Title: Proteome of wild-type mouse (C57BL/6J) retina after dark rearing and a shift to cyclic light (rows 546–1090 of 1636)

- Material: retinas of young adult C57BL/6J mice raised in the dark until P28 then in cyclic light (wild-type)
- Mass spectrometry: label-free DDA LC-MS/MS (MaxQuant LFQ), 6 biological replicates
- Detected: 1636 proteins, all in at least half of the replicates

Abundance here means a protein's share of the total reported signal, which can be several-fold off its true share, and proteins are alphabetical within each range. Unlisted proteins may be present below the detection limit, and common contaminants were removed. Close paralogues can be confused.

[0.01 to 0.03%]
- AP2-associated protein kinase 1 (Aak1)
- Alanine--tRNA ligase, cytoplasmic (Aars1)
- Retinal-specific phospholipid-transporting ATPase ABCA4 (Abca4)
- Apoptotic chromatin condensation inducer in the nucleus (Acin1)
- Low molecular weight phosphotyrosine protein phosphatase (Acp1)
- Long-chain-fatty-acid--CoA ligase 6 (Acsl6)
- Actinin alpha 4 (Actn4)
- Beta-centractin (Actr1b)
- Acylphosphatase-1 (Acyp1)
- Alpha-adducin (Add1)
- Gamma-adducin (Add3)
- Alcohol dehydrogenase class-3 (Adh5)
- ADP-ribosylhydrolase ARH1 (Adprh)
- Adenylosuccinate lyase (Adsl)
- S-adenosylhomocysteine hydrolase-like protein 1 (Ahcyl1)
- Ahnak2
- GTP:AMP phosphotransferase AK3, mitochondrial (Ak3)
- Aldo-keto reductase family 1 member A1 (Akr1a1)
- Aldo-keto reductase family 1 member B1 (Akr1b1)
- Aldehyde dehydrogenase family 3 member A2 (Aldh3a2)
- Succinate-semialdehyde dehydrogenase, mitochondrial (Aldh5a1)
- Acidic leucine-rich nuclear phosphoprotein 32 family member B (Anp32b)
- AP-2 complex subunit alpha-1 (Ap2a1)
- AP-2 complex subunit beta (Ap2b1)
- AP-3 complex subunit beta-2 (Ap3b2)
- Apoptosis inhibitor 5 (Api5)
- Rho GDP-dissociation inhibitor 1 (Arhgdia)
- Actin-related protein 2/3 complex subunit 3 (Arpc3)
- Copper transport protein ATOX1 (Atox1)
- Plasma membrane calcium-transporting ATPase 2 (Atp2b2)
- ATP synthase F(0) complex subunit f, mitochondrial (Atp5mf)
- V-type proton ATPase subunit S1 (Atp6ap1)
- Renin receptor (Atp6ap2)
- V-type proton ATPase subunit D (Atp6v1d)
- V-type proton ATPase subunit F (Atp6v1f)
- Pre-mRNA-splicing factor SPF27 (Bcas2)
- D-beta-hydroxybutyrate dehydrogenase, mitochondrial (Bdh1)
- Bleomycin hydrolase (Blmh)
- 3'(2'),5'-bisphosphate nucleotidase 1 (Bpnt1)
- Transcription factor BTF3 homolog 4 (Btf3l4)
- Phospholipid transfer protein C2CD2L (C2cd2l)
- Carbonic anhydrase 14 (Ca14)
- Calcyclin-binding protein (Cacybp)
- Cell adhesion molecule 3 (Cadm3)
- Calcium/calmodulin-dependent protein kinase type II subunit beta (Camk2b)
- CaM kinase-like vesicle-associated protein (Camkv)
- Adenylyl cyclase-associated protein 1 (Cap1)
- F-actin-capping protein subunit beta (Capzb)
- Cocaine- and amphetamine-regulated transcript protein (Cartpt)
- Chromobox protein homolog 1 (Cbx1)
- T-complex protein 1 subunit delta (Cct4)
- CD81 antigen (Cd81)
- CD9 antigen (Cd9)
- Hsp90 co-chaperone Cdc37 (Cdc37)
- Phosphatidate cytidylyltransferase 2 (Cds2)
- Centromere protein V (Cenpv)
- Coiled-coil-helix-coiled-coil-helix domain-containing protein 2 (Chchd2)
- MICOS complex subunit Mic19 (Chchd3)
- Charged multivesicular body protein 4b (Chmp4b)
- Chromatin target of PRMT1 protein (Chtop)
- Cytoskeleton-associated protein 4 (Ckap4)
- Cyclic nucleotide-gated channel alpha-1 (Cnga1)
- Cyclic nucleotide-gated channel beta-1 (Cngb1)
- Calponin-3 (Cnn3)
- CB1 cannabinoid receptor-interacting protein 1 (Cnrip1)
- Contactin-1 (Cntn1)
- Coatomer subunit alpha (Copa)
- Coatomer subunit gamma-1 (Copg1)
- COP9 signalosome complex subunit 2 (Cops2)
- COP9 signalosome complex subunit 5 (Cops5)
- Coronin-1C (Coro1c)
- Ceruloplasmin (Cp)
- Rootletin (Crocc)
- Cone-rod homeobox protein (Crx)
- Beta-crystallin A4 (Cryba4)
- Gamma-crystallin A (Cryga)
- Gamma-crystallin S (Crygs)
- Quinone oxidoreductase (Cryz)
- Casein kinase II subunit beta (Csnk2b)
- Cysteine and glycine-rich protein 1 (Csrp1)
- Cystatin-B (Cstb)
- Catenin alpha-1 (Ctnna1)
- Catenin alpha-2 (Ctnna2)
- Catenin beta-1 (Ctnnb1)
- Cullin-3 (Cul3)
- Cullin-5 (Cul5)
- Cytochrome c1, heme protein, mitochondrial (Cyc1)
- DAZ-associated protein 1 (Dazap1)
- Dynactin subunit 1 (Dctn1)
- Dolichyl-diphosphooligosaccharide--protein glycosyltransferase 48 kDa subunit (Ddost)
- Probable ATP-dependent RNA helicase DDX17 (Ddx17)
- Diacylglycerol kinase epsilon (Dgke)
- ATP-dependent RNA helicase DHX15 (Dhx15)
- GTP-binding protein Di-Ras2 (Diras2)
- Disks large homolog 4 (Dlg4)
- DnaJ homolog subfamily A member 2 (Dnaja2)
- DnaJ homolog subfamily C member 8 (Dnajc8)
- Dynamin-1-like protein (Dnm1l)
- Aspartyl aminopeptidase (Dnpep)
- Cytoplasmic dynein 1 intermediate chain 2 (Dync1i2)
- Cytoplasmic dynein 1 light intermediate chain 1 (Dync1li1)
- Dynein light chain 1, cytoplasmic (Dynll1)
- Dynein light chain roadblock-type 1 (Dynlrb1)
- Enoyl-CoA hydratase, mitochondrial (Echs1)
- Elongation factor 1-delta (Eef1d)
- Elongation factor 1-gamma (Eef1g)
- Eukaryotic translation initiation factor 2 subunit 1 (Eif2s1)
- Eukaryotic translation initiation factor 2 subunit 3, X-linked (Eif2s3x/Eif2s3y)
- Eukaryotic initiation factor 4A-III (Eif4a3)
- Eukaryotic translation initiation factor 4B (Eif4b)
- Elongin-B (Elob)
- Elongin-C (Eloc)
- Bifunctional glutamate/proline--tRNA ligase (Eprs1)
- Erlin-2 (Erlin2)
- Electron transfer flavoprotein subunit alpha, mitochondrial (Etfa)
- Electron transfer flavoprotein subunit beta (Etfb)
- Fatty acid-binding protein 5 (Fabp5)
- Fas apoptotic inhibitory molecule 1 (Faim)
- Protein FAM162A (Fam162a)
- Phenylalanine--tRNA ligase alpha subunit (Farsa)
- rRNA 2'-O-methyltransferase fibrillarin (Fbl)
- Farnesyl pyrophosphate synthase (Fdps)
- Mitochondrial fission 1 protein (Fis1)
- Peptidyl-prolyl cis-trans isomerase FKBP1A (Fkbp1a)
- Peptidyl-prolyl cis-trans isomerase FKBP3 (Fkbp3)
- Peptidyl-prolyl cis-trans isomerase FKBP4 (Fkbp4)
- Fascin (Fscn1)
- Ferritin heavy chain (Fth1)
- Far upstream element-binding protein 1 (Fubp1)
- Ras GTPase-activating protein-binding protein 2 (G3bp2)
- Glucose-6-phosphate 1-dehydrogenase X (G6pdx)
- ATPase GET3 (Get3)
- Glyoxalase domain-containing protein 4 (Glod4)
- Glutaminase kidney isoform, mitochondrial (Gls)
- Glia maturation factor beta (Gmfb)
- Guanine nucleotide-binding protein G(i) subunit alpha-2 (Gnai2)
- Guanine nucleotide-binding protein G(z) subunit alpha (Gnaz)
- Guanine nucleotide-binding protein G(I)/G(S)/G(O) subunit gamma-13 (Gng13)
- Guanine nucleotide-binding protein G(I)/G(S)/G(O) subunit gamma-2 (Gng2)
- Guanine nucleotide-binding protein G(I)/G(S)/G(O) subunit gamma-T2 (Gngt2)
- Gephyrin (Gphn)
- Phospholipid hydroperoxide glutathione peroxidase GPX4 (Gpx4)
- Glyoxylate reductase/hydroxypyruvate reductase (Grhpr)
- GrpE protein homolog 1, mitochondrial (Grpel1)
- Glutathione reductase, mitochondrial (Gsr)
- Glutathione S-transferase A4 (Gsta4)
- Glutathione S-transferase Mu 5 (Gstm5)
- Histone H2A type 2-B (H2ac21)
- Very-long-chain (3R)-3-hydroxyacyl-CoA dehydratase 3 (Hacd3)
- Trifunctional enzyme subunit alpha, mitochondrial (Hadha)
- Hydroxyacylglutathione hydrolase, mitochondrial (Hagh)
- 3-hydroxyisobutyrate dehydrogenase, mitochondrial (Hibadh)
- High mobility group nucleosome-binding domain-containing protein 5 (Hmgn5)
- Heterogeneous nuclear ribonucleoprotein H2 (Hnrnph2)
- Heterogeneous nuclear ribonucleoprotein H3 (Hnrnph3)
- Heterogeneous nuclear ribonucleoprotein U-like protein 2 (Hnrnpul2)
- Hippocalcin-like protein 4 (Hpcal4)
- Very-long-chain 3-oxoacyl-CoA reductase (Hsd17b12)
- Isocitrate dehydrogenase [NADP], mitochondrial (Idh2)
- Isocitrate dehydrogenase (Idh3b)
- Isocitrate dehydrogenase [NAD] subunit gamma 1, mitochondrial (Idh3g)
- Interleukin enhancer-binding factor 3 (Ilf3)
- Inosine-5'-monophosphate dehydrogenase 2 (Impdh2)
- Importin-5 (Ipo5)
- Inosine triphosphate pyrophosphatase (Itpa)
- Kinesin-1 heavy chain (Kif5b)
- GTPase KRas (Kras)
- LanC-like protein 2 (Lancl2)
- LIM and SH3 domain protein 1 (Lasp1)
- Galectin-related protein (Lgalsl)
- Protein lin-7 homolog C (Lin7c)
- Prelamin-A/C (Lmna)
- Lamin-B2 (Lmnb2)
- Limbic system-associated membrane protein (Lsamp)
- Putative RNA-binding protein Luc7-like 2 (Luc7l2)
- Acyl-protein thioesterase 1 (Lypla1)
- Protein mago nashi homolog 2 (Magohb/Magoh)
- Microtubule-associated protein 1 light chain 3 alpha (Map1lc3a)
- Microtubule-associated protein 6 (Map6)
- Mitogen-activated protein kinase 1 (Mapk1)
- NADP-dependent malic enzyme (Me1)
- Mitochondrial pyruvate carrier 2 (Mpc2)
- Mannose-P-dolichol utilization defect 1 protein (Mpdu1)
- Mannose-6-phosphate isomerase (Mpi)
- MAGUK p55 subfamily member 2 (Mpp2)
- RNA-binding protein Musashi homolog 1 (Msi1)
- RNA-binding protein Musashi homolog 2 (Msi2)
- Myotrophin (Mtpn)
- Myosin-9 (Myh9)
- Myosin regulatory light chain 12B (Myl12b/Myl9)
- Myosin light polypeptide 6 (Myl6)
- Unconventional myosin-Va (Myo5a)
- Nascent polypeptide-associated complex subunit alpha (Naca)
- Alpha-soluble NSF attachment protein (Napa)
- Asparagine--tRNA ligase, cytoplasmic (Nars1)
- Nck-associated protein 1 (Nckap1)
- Protein NDRG1 (Ndrg1)
- NADH dehydrogenase [ubiquinone] 1 alpha subcomplex subunit 10, mitochondrial (Ndufa10)
- NADH dehydrogenase [ubiquinone] 1 alpha subcomplex subunit 13 (Ndufa13)
- NADH dehydrogenase [ubiquinone] 1 alpha subcomplex subunit 2 (Ndufa2)
- NADH dehydrogenase [ubiquinone] 1 alpha subcomplex subunit 5 (Ndufa5)
- NADH dehydrogenase [ubiquinone] 1 alpha subcomplex subunit 6 (Ndufa6)
- NADH dehydrogenase [ubiquinone] 1 alpha subcomplex subunit 7 (Ndufa7)
- NADH dehydrogenase [ubiquinone] 1 alpha subcomplex subunit 9, mitochondrial (Ndufa9)
- NADH dehydrogenase [ubiquinone] 1 beta subcomplex subunit 10 (Ndufb10)
- NADH dehydrogenase [ubiquinone] 1 beta subcomplex subunit 11, mitochondrial (Ndufb11)
- NADH dehydrogenase [ubiquinone] 1 beta subcomplex subunit 3 (Ndufb3)
- NADH dehydrogenase [ubiquinone] 1 beta subcomplex subunit 5, mitochondrial (Ndufb5)
- NADH dehydrogenase [ubiquinone] 1 subunit C2 (Ndufc2)
- NADH dehydrogenase [ubiquinone] iron-sulfur protein 3, mitochondrial (Ndufs3)
- NADH dehydrogenase [ubiquinone] iron-sulfur protein 4, mitochondrial (Ndufs4)
- NADH dehydrogenase [ubiquinone] iron-sulfur protein 7, mitochondrial (Ndufs7)
- NADH dehydrogenase [ubiquinone] iron-sulfur protein 8, mitochondrial (Ndufs8)
- NADH dehydrogenase [ubiquinone] flavoprotein 1, mitochondrial (Ndufv1)
- NADH:ubiquinone oxidoreductase core subunit V3 (Ndufv3)
- Neurofilament light polypeptide (Nefl)
- Neuronal growth regulator 1 (Negr1)
- Protein NipSnap homolog 2 (Nipsnap2)
- Neuroplastin (Nptn)
- NSFL1 cofactor p47 (Nsfl1c)
- Neurotrimin (Ntm)
- Nuclear ubiquitous casein and cyclin-dependent kinase substrate 1 (Nucks1)
- Cleavage and polyadenylation specificity factor subunit 5 (Nudt21)
- Obg-like ATPase 1 (Ola1)
- Dynamin-like GTPase OPA1, mitochondrial (Opa1)
- Oxidation resistance protein 1 (Oxr1)
- Proliferation-associated protein 2G4 (Pa2g4)
- Polyadenylate-binding protein 1 (Pabpc1)
- Platelet-activating factor acetylhydrolase IB subunit alpha2 (Pafah1b2)
- Pyruvate dehydrogenase E1 component subunit alpha, somatic form, mitochondrial (Pdha1)
- Protein disulfide-isomerase A4 (Pdia4)
- Protein disulfide-isomerase A6 (Pdia6)
- Chronophin (Pdxp)
- Prefoldin subunit 6 (Pfdn6)
- Profilin-2 (Pfn2)
- 6-phosphogluconate dehydrogenase, decarboxylating (Pgd)
- 6-phosphogluconolactonase (Pgls)
- Glucose 1,6-bisphosphate synthase (Pgm2l1)
- Glycerol-3-phosphate phosphatase (Pgp)
- Membrane-associated progesterone receptor component 1 (Pgrmc1)
- Peptidyl-prolyl cis-trans isomerase B (Ppib)
- Peptidyl-prolyl cis-trans isomerase D (Ppid)
- Serine/threonine-protein phosphatase PP1-alpha catalytic subunit (Ppp1ca)
- Protein phosphatase 1 regulatory subunit 7 (Ppp1r7)
- Serine/threonine-protein phosphatase 2A 56 kDa regulatory subunit epsilon isoform (Ppp2r5e)
- Calcineurin subunit B type 1 (Ppp3r1)
- Thioredoxin-dependent peroxide reductase, mitochondrial (Prdx3)
- cAMP-dependent protein kinase catalytic subunit alpha (Prkaca)
- cAMP-dependent protein kinase type II-alpha regulatory subunit (Prkar2a)
- Protein kinase C alpha type (Prkca)
- Glucosidase 2 subunit beta (Prkcsh)
- Major prion protein (Prnp)
- Prominin-1 (Prom1)
- Pre-mRNA-processing factor 19 (Prpf19)
- Pre-mRNA-processing-splicing factor 8 (Prpf8)
- Proteasome subunit alpha type-2 (Psma2)
- Proteasome subunit alpha type-3 (Psma3)
- Proteasome subunit alpha type-4 (Psma4)
- Proteasome subunit alpha type-6 (Psma6)
- Proteasome subunit beta type-1 (Psmb1)
- Proteasome subunit beta type-2 (Psmb2)
- Proteasome subunit beta type-6 (Psmb6)
- Proteasome subunit beta type-7 (Psmb7)
- 26S proteasome regulatory subunit 4 (Psmc1)
- 26S proteasome regulatory subunit 6A (Psmc3)
- 26S proteasome regulatory subunit 6B (Psmc4)
- 26S proteasome non-ATPase regulatory subunit 11 (Psmd11)
- 26S proteasome non-ATPase regulatory subunit 12 (Psmd12)
- Paraspeckle component 1 (Pspc1)
- Polypyrimidine tract-binding protein 1 (Ptbp1)
- Pyrroline-5-carboxylate reductase 3 (Pycr3)
- Dihydropteridine reductase (Qdpr)
- Ras-related protein Rab-18 (Rab18)
- Ras-related protein Rab-2A (Rab2a)
- Ras-related protein Rab-3C (Rab3c)
- Ras-related protein Rab-5B (Rab5b)
- Ras-related protein Rab-5C (Rab5c)
- Ras-related C3 botulinum toxin substrate 1 (Rac1/Rac3/Rac2)
- Small ribosomal subunit protein RACK1 (Rack1)
- UV excision repair protein RAD23 homolog B (Rad23b)
- RNA-binding protein Raly (Raly)
- Ran-specific GTPase-activating protein (Ranbp1)
- Rap1 GTPase-GDP dissociation stimulator 1 (Rap1gds1)
- Histone-binding protein RBBP4 (Rbbp4)
- RNA-binding protein 14 (Rbm14)
- RNA-binding protein 39 (Rbm39)
- RNA-binding protein 8A (Rbm8a)
- Retinol-binding protein 1 (Rbp1)
- Radixin (Rdx)
- Receptor expression-enhancing protein 5 (Reep5)
- Receptor expression-enhancing protein 6 (Reep6)
- Regulator of G-protein signaling 9 (Rgs9)
- Regulator of G-protein signaling 9-binding protein (Rgs9bp)
- Transforming protein RhoA (Rhoa/Rhoc)
- Ribonuclease inhibitor (Rnh1)
- Rabphilin-3A (Rph3a)
- Large ribosomal subunit protein uL16 (Rpl10/Rpl10l)
- Large ribosomal subunit protein uL1 (Rpl10a)
- Large ribosomal subunit protein uL5 (Rpl11)
- Large ribosomal subunit protein uL11 (Rpl12)
- Large ribosomal subunit protein uL13 (Rpl13a)
- Large ribosomal subunit protein eL20 (Rpl18a)
- Large ribosomal subunit protein eL19 (Rpl19)
- Large ribosomal subunit protein eL21 (Rpl21)
- Large ribosomal subunit protein eL22 (Rpl22)
- Large ribosomal subunit protein uL14 (Rpl23)
- Large ribosomal subunit protein eL24 (Rpl24)
- Large ribosomal subunit protein uL24 (Rpl26)
- Large ribosomal subunit protein eL27 (Rpl27)
- Large ribosomal subunit protein eL29 (Rpl29)
- Large ribosomal subunit protein uL3 (Rpl3)
- Large ribosomal subunit protein eL30 (Rpl30)
- Large ribosomal subunit protein eL34 (Rpl34)
- Large ribosomal subunit protein uL29 (Rpl35)
- Large ribosomal subunit protein uL18 (Rpl5)
- Dolichyl-diphosphooligosaccharide--protein glycosyltransferase subunit 1 (Rpn1)
- Regulation of nuclear pre-mRNA domain-containing protein 1B (Rprd1b)
- Small ribosomal subunit protein uS17 (Rps11)
- Small ribosomal subunit protein uS11 (Rps14)
- Small ribosomal subunit protein uS19 (Rps15)
- Small ribosomal subunit protein eS26 (Rps26)
- Small ribosomal subunit protein eS27 (Rps27)
- Small ribosomal subunit protein eS28 (Rps28)
- Small ribosomal subunit protein eS4 (Rps4x)
- Small ribosomal subunit protein eS6 (Rps6)
- Small ribosomal subunit protein uS4 (Rps9)
- Protein RUFY3 (Rufy3)
- SUMO-activating enzyme subunit 1 (Sae1)
- Scaffold attachment factor B1 (Safb)
- SAP domain-containing ribonucleoprotein (Sarnp)
- Serine--tRNA ligase, cytoplasmic (Sars1)
- Secernin-1 (Scrn1)
- Succinate dehydrogenase [ubiquinone] iron-sulfur subunit, mitochondrial (Sdhb)
- Methanethiol oxidase (Selenbp1/Selenbp2)
- Septin-11 (Septin11)
- Septin-5 (Septin5)
- Septin-8 (Septin8)
- SERPINE1 mRNA-binding protein 1 (Serbp1)
- Serine protease inhibitor A3K (Serpina3k)
- Splicing factor 3B subunit 2 (Sf3b2)
- Splicing factor 3B subunit 3 (Sf3b3)
- Sideroflexin-1 (Sfxn1)
- Sideroflexin-3 (Sfxn3)
- Tyrosine-protein phosphatase non-receptor type substrate 1 (Sirpa)
- S-phase kinase-associated protein 1 (Skp1)
- Excitatory amino acid transporter 2 (Slc1a2)
- Mitochondrial 2-oxoglutarate/malate carrier protein (Slc25a11)
- Solute carrier family 2, facilitated glucose transporter member 3 (Slc2a3)
- Sodium-coupled neutral amino acid transporter 3 (Slc38a3)
- Amino acid transporter heavy chain SLC3A2 (Slc3a2)
- Small acidic protein (Smap)
- SWI/SNF complex subunit SMARCC2 (Smarcc2)
- U1 small nuclear ribonucleoprotein A (Snrpa)
- U2 small nuclear ribonucleoprotein A' (Snrpa1)
- Small nuclear ribonucleoprotein Sm D1 (Snrpd1)
- Small nuclear ribonucleoprotein Sm D3 (Snrpd3)
- NHP2-like protein 1 (Snu13)
- Sepiapterin reductase (Spr)
- Serrate RNA effector molecule homolog (Srrt)
- Serine/arginine-rich splicing factor 5 (Srsf5)
- Stathmin (Stmn1)
- Syntaxin-12 (Stx12)
- Succinate--CoA ligase [ADP/GDP-forming] subunit alpha, mitochondrial (Suclg1)
- Synaptic vesicle glycoprotein 2B (Sv2b)
- Synapsin-2 (Syn2)
- Heterogeneous nuclear ribonucleoprotein Q (Syncrip)
- Synaptojanin-1 (Synj1)
- Transcription elongation factor A protein 1 (Tcea1)
- Transcription elongation factor A protein-like 5 (Tceal5)
- Serotransferrin (Tf)
- TFG protein (Tfg)
- Thyroid hormone receptor-associated protein 3 (Thrap3)
- THUMP domain-containing protein 1 (Thumpd1)
- Mitochondrial import inner membrane translocase subunit TIM44 (Timm44)
- Transmembrane emp24 domain-containing protein 10 (Tmed10)
- Lamina-associated polypeptide 2, isoforms beta/delta/epsilon/gamma (Tmpo)
- Thioredoxin-related transmembrane protein 1 (Tmx1)
- Toll-interacting protein (Tollip)
- Mitochondrial import receptor subunit TOM22 homolog (Tomm22)
- DNA topoisomerase 1 (Top1)
- Tumor protein D52 (Tpd52)
- Tubulin polymerization-promoting protein (Tppp)
- Tubulin polymerization-promoting protein family member 3 (Tppp3)
- Translationally-controlled tumor protein (Tpt1)
- Transformer-2 protein homolog beta (Tra2b)
- Translin (Tsn)
- Transthyretin (Ttr)
- Tubby-related protein 1 (Tulp1)
- Thioredoxin, mitochondrial (Txn2)
- Thioredoxin reductase 1, cytoplasmic (Txnrd1)
- SUMO-activating enzyme subunit 2 (Uba2)
- Ubiquitin-conjugating enzyme E2 L3 (Ube2l3)
- Ubiquilin-2 (Ubqln2)
- Ubiquitin carboxyl-terminal hydrolase isozyme L3 (Uchl3/Uchl4)
- Protein unc-119 homolog A (Unc119)
- Cytochrome b-c1 complex subunit 9 (Uqcr10)
- Cytochrome b-c1 complex subunit 8 (Uqcrq)
- Ubiquitin carboxyl-terminal hydrolase 5 (Usp5)
- Vesicle-associated membrane protein-associated protein B (Vapb)
- Valine--tRNA ligase (Vars1)
- Visinin-like protein 1 (Vsnl1)
- Xaa-Pro aminopeptidase 1 (Xpnpep1)
- Exportin-1 (Xpo1)
- Tyrosine--tRNA ligase, cytoplasmic (Yars1)
- Y-box-binding protein 1 (Ybx1)
- Y-box-binding protein 3 (Ybx3)

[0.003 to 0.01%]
- 3-ketoacyl-CoA thiolase A, peroxisomal (Acaa1a/Acaa1b)
- Fatty acid CoA ligase Acsl3 (Acsl3)
- Alpha-actinin-1 (Actn1)
- 1,5-anhydro-D-fructose reductase (Akr1e2)
- Alpha-aminoadipic semialdehyde dehydrogenase (Aldh7a1)
- AP-3 complex subunit delta-1 (Ap3d1)
- MICOS complex subunit Mic26 (Apoo)
- Coatomer subunit delta (Arcn1)
- ADP-ribosylation factor 5 (Arf5)
- PRA1 family protein 3 (Arl6ip5)
- Actin-related protein 2/3 complex subunit 4 (Arpc4)
- Arsenite methyltransferase (As3mt)
- Methylglutaconyl-CoA hydratase, mitochondrial (Auh)
- B-cell receptor-associated protein 31 (Bcap31)
- Branched-chain-amino-acid aminotransferase, cytosolic (Bcat1)
- Caprin-1 (Caprin1)
- F-actin-capping protein subunit alpha-1 (Capza1)
- Cell cycle and apoptosis regulator protein 2 (Ccar2)
- Cdc42 effector protein 4 (Cdc42ep4)
- Cell division cycle 5-like protein (Cdc5l)
- Cadherin-2 (Cdh2)
- Craniofacial development protein 1 (Cfdp1)
- CLIP-associating protein 2 (Clasp2)
- COP9 signalosome complex subunit 3 (Cops3)
- COP9 signalosome complex subunit 4 (Cops4)
- COP9 signalosome complex subunit 6 (Cops6)
- C-terminal-binding protein 1 (Ctbp1)
- Cathepsin B (Ctsb)
- Aspartate--tRNA ligase, cytoplasmic (Dars1)
- Drebrin (Dbn1)
- DNA damage-binding protein 1 (Ddb1)
- DmX-like protein 2 (Dmxl2)
- Auxilin (Dnajc6)
- DnaJ homolog subfamily C member 9 (Dnajc9)
- Dipeptidyl peptidase 3 (Dpp3)
- 116 kDa U5 small nuclear ribonucleoprotein component (Eftud2)
- Eukaryotic translation initiation factor 2 subunit 2 (Eif2s2)
- Eukaryotic translation initiation factor 3 subunit A (Eif3a)
- Eukaryotic initiation factor 4A-I (Eif4a1)
- Enolase-phosphatase E1 (Enoph1)
- Endoplasmic reticulum resident protein 29 (Erp29)
- Fatty acid-binding protein, heart (Fabp3)
- Oxaloacetate tautomerase Fahd2a, mitochondrial (Fahd2a)
- Fatty acid synthase (Fasn)
- Ferritin light chain 1 (Ftl1)
- Neuromodulin (Gap43)
- Glycine--tRNA ligase (Gars1)
- Golgi apparatus protein 1 (Glg1)
- Transmembrane glycoprotein NMB (Gpnmb)
- Glutathione S-transferase omega-1 (Gsto1)
- Glutathione S-transferase theta-1 (Gstt1)
- Trifunctional enzyme subunit beta, mitochondrial (Hadhb)
- 3-hydroxyacyl-CoA dehydrogenase type-2 (Hsd17b10)
- Hypoxia up-regulated protein 1 (Hyou1)
- Alpha-internexin (Ina)
- Importin-7 (Ipo7)
- Kinesin light chain 1 (Klc1)
- Importin subunit alpha-1 (Kpna2)
- Protein ERGIC-53 (Lman1)
- Cell growth-regulating nucleolar protein (Lyar)
- Dual specificity mitogen-activated protein kinase kinase 1 (Map2k1)
- Matrix-remodeling-associated protein 7 (Mxra7)
- Myosin-10 (Myh10)
- Unconventional myosin-VI (Myo6)
- Gamma-soluble NSF attachment protein (Napg)
- Protein NDRG3 (Ndrg3)
- NADH dehydrogenase [ubiquinone] 1 alpha subcomplex subunit 12 (Ndufa12)
- Adaptin ear-binding coat-associated protein 1 (Necap1)
- Na(+)/H(+) exchange regulatory cofactor NHE-RF1 (Nherf1)
- Nucleolar protein 56 (Nop56)
- Neuronal cell adhesion molecule (Nrcam)
- Nucleobindin-1 (Nucb1)
- Nuclear migration protein nudC (Nudc)
- Medium-wave-sensitive opsin 1 (Opn1mw)
- Polyadenylate-binding protein 2 (Pabpn1)
- Protein kinase C and casein kinase substrate in neurons protein 2 (Pacsin2)
- Platelet-activating factor acetylhydrolase IB subunit beta (Pafah1b1)
- Bifunctional phosphoribosylaminoimidazole carboxylase/phosphoribosylaminoimidazole succinocarboxamide synthetase (Paics)
- Serine/threonine-protein kinase PAK 2 (Pak2)
- Paralemmin-1 (Palm)
- Protein-L-isoaspartate(D-aspartate) O-methyltransferase (Pcmt1)
- Retinal rod rhodopsin-sensitive cGMP 3',5'-cyclic phosphodiesterase subunit delta (Pde6d)
- Phosphoribosylformylglycinamidine synthase (Pfas)
- ATP-dependent 6-phosphofructokinase, muscle type (Pfkm)
- Protein phosphatase methylesterase 1 (Ppme1)
- Serine/threonine-protein phosphatase 2A 56 kDa regulatory subunit (Ppp2r5d)
- Serine/threonine-protein phosphatase 2B catalytic subunit beta isoform (Ppp3cb)
- Serine/threonine-protein phosphatase 5 (Ppp5c)
- Prolyl endopeptidase (Prep)
- Ribose-phosphate pyrophosphokinase 1 (Prps1/Prps2)
- Phosphoribosyl pyrophosphate synthase-associated protein 2 (Prpsap2)
- Proteasome subunit beta type-4 (Psmb4)
- Proteasome subunit beta type-5 (Psmb5)
- 26S proteasome non-ATPase regulatory subunit 2 (Psmd2)
- 26S proteasome non-ATPase regulatory subunit 4 (Psmd4)
- 26S proteasome non-ATPase regulatory subunit 5 (Psmd5)
- 26S proteasome non-ATPase regulatory subunit 7 (Psmd7)
- Poly(U)-binding-splicing factor PUF60 (Puf60)
- Ras-related protein Ral-A (Rala)
- Arginine--tRNA ligase, cytoplasmic (Rars1)
- Reticulocalbin-1 (Rcn1)
- Mitochondrial Rho GTPase 2 (Rhot2)
- RNA-binding protein with serine-rich domain 1 (Rnps1)
- Large ribosomal subunit protein eL32 (Rpl32)
- Large ribosomal subunit protein eL42 (Rpl36a)
- Small ribosomal subunit protein uS8 (Rps15a)
- Small ribosomal subunit protein eS21 (Rps21)
- Small ribosomal subunit protein uS12 (Rps23)
- Small ribosomal subunit protein eS24 (Rps24)
- RuvB-like 1 (Ruvbl1)
- Histone deacetylase complex subunit SAP18 (Sap18)
- Small COPII coat GTPase SAR1A (Sar1a)
- Sterol carrier protein 2 (Scp2)
- Septin-4 (Septin4)
- Septin-6 (Septin6)
- Splicing factor 1 (Sf1)
- Splicing factor 3A subunit 1 (Sf3a1)
- Splicing factor 3A subunit 2 (Sf3a2)
- Splicing factor 3B subunit 1 (Sf3b1)
- Sideroflexin-5 (Sfxn5)
- Small glutamine-rich tetratricopeptide repeat-containing protein alpha (Sgta)
- Sodium-driven chloride bicarbonate exchanger (Slc4a10)
- Structural maintenance of chromosomes protein 3 (Smc3)
- U5 small nuclear ribonucleoprotein 200 kDa helicase (Snrnp200)
- U1 small nuclear ribonucleoprotein 70 kDa (Snrnp70)
- U1 small nuclear ribonucleoprotein C (Snrpc)
- Signal recognition particle subunit SRP54 (Srp54)
- Threonine--tRNA ligase 1, cytoplasmic (Tars1)
- Transmembrane emp24 domain-containing protein 2 (Tmed2)
- Thioredoxin-related transmembrane protein 2 (Tmx2)
- Transportin-1 (Tnpo1)
- Tenascin-R (Tnr)
- Mitochondrial import receptor subunit TOM70 (Tomm70)
- Nucleoprotein TPR (Tpr)
- Thioredoxin domain-containing protein 5 (Txndc5)
- Thioredoxin-like protein 1 (Txnl1)
- SUMO-conjugating enzyme UBC9 (Ube2i)
- WW domain-binding protein 2 (Wbp2)
- BUB3-interacting and GLEBS motif-containing protein ZNF207 (Znf207)